# SEC23A (Protein transport protein SEC23) in Gallus gallus [A0A1D5P0E2]

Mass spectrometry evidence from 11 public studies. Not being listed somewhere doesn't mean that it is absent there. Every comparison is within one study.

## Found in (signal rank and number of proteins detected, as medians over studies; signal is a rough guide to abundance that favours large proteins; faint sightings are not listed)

• bursa of Fabricius (Gallus gallus with Reticuloendotheliosis virus)	no. 470 of 5600 (1 study)
• midbrain	no. 550 of 5800 (1 study)
• embryonic fibroblasts	no. 350 of 2300 (1 study)
• DT40 cells	no. 570 of 5100 (2 studies, 310 to 840)
• DF-1 cells (Gallus gallus with Infectious bursal disease virus)	no. 550 of 2900 (1 study)
• DF-1 cells	no. 580 of 2800 (1 study)
• skeletal muscle	no. 380 of 1000 (1 study)
• liver	no. 710 of 3300 (2 studies, 600 to 820)
• chondrogenic micromass culture	no. 1000 of 5900 (1 study)
• brain	no. 1200 of 6300 (1 study)
• breast muscle	no. 840 of 1300 (1 study)

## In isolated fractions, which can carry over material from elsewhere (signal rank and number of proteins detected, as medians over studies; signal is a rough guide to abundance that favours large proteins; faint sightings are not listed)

• DT40 cells, chromatin	no. 1500 of 5700 (1 study)

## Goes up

• day 15 vs day 1 of chondrogenic culture [chondrogenic micromass cultures from chicken embryonic limb bud chondroprogenitor cells]: 2.4-fold (n=3)
• day 6 vs day 1 of chondrogenic culture [chondrogenic micromass cultures from chicken embryonic limb bud chondroprogenitor cells]: 2.7-fold (n=3)